Title: SM 36:0

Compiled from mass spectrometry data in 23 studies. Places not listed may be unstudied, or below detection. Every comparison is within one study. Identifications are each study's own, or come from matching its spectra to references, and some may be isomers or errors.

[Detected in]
  blood plasma (Homo sapiens) [8 studies]
  blood serum (Homo sapiens) [2 studies]
  liver (Mus musculus) [2 studies]
  sciatic nerve (Mus musculus) [2 studies]
  lung airways (Mus musculus) [2 studies]
  pancreatic cyst fluid (Homo sapiens) [1 study]
  skeletal muscle (Homo sapiens) [1 study]
  muscle (Homo sapiens) [1 study]
  umbilical cord blood plasma (Homo sapiens) [1 study]
  cord blood plasma (Homo sapiens) [1 study]
  adipose stem cells (Homo sapiens) [1 study]
  Hep3B cells (Homo sapiens) [1 study]
  dorsal root ganglion (Mus musculus) [1 study]
  blood plasma (Mus musculus) [1 study]
  macrophages (Mus musculus) [1 study]
  skeletal muscle (Mus musculus) [1 study]
  kidney (Mus musculus) [1 study]
  blood plasma (Rattus norvegicus) [1 study]
  supraspinatus muscle (Rattus norvegicus) [1 study]

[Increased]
  plasma of obese postmenopausal breast cancer survivors on the Ornish diet weight-loss program; 1 month vs baseline on the Ornish diet: 1.8× (n=10)
  blood plasma of male C57BL/6 mice; high-fat diet vs control diet, at 16 weeks: 2.7× (n=10)
  blood plasma of male C57BL/6 mice; high-fat diet vs control diet, at 24 weeks: 2.6× (n=8)
  liver of adult male C57BL/6J mice; high fat diet vs low fat diet, both with vehicle: 1.8× (n=12)

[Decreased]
  blood plasma of male C57BL/6 mice; diet reversal to 10% fat vs continued high-fat diet, at 24 weeks: 2.2× (n=8)
  left supraspinatus muscle of rats; 60 days after rotator cuff tear vs before tear: 1.7× (n=5)

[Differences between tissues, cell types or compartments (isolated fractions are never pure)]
  Homo sapiens; cord blood vs first trimester maternal plasma: 4.1× higher (n=44)